Akkermansia muciniphila proS – Proline--tRNA ligase [B2UL92]

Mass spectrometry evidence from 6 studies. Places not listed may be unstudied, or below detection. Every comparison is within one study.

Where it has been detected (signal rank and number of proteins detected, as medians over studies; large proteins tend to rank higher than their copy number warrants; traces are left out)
* cultured cells	rank 200 of 1400 (4 studies, 87 to 300)
* feces (Mus musculus with Bacteroides caecimuris with Akkermansia muciniphila)	rank 2600 of 3900 (1 study)

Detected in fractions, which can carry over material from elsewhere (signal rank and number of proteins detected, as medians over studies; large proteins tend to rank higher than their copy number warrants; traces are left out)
* cultured cells, extracellular vesicles	rank 86 of 1200 (1 study)
* cultured cells, EV-free supernatant	rank 160 of 1000 (1 study)

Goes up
* added Akkermansia muciniphila vs Bacteroides caecimuris alone, in control mice, in feces of gnotobiotic mice colonized with Bacteroides caecimuris: quantified only in wild type, +Akkermansia (n=6)
* added Akkermansia muciniphila vs Bacteroides caecimuris alone, in Hsp60-deleted mice, in feces of gnotobiotic mice colonized with Bacteroides caecimuris: quantified only in Hsp60 deletion, +Akkermansia (n=6)